# TG 10:0_16:1_18:2

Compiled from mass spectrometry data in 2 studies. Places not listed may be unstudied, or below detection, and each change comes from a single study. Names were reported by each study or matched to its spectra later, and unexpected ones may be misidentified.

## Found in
* blood (Homo sapiens); 1 study
* ear skin (Mus musculus); 1 study
* skeletal muscle (Mus musculus); 1 study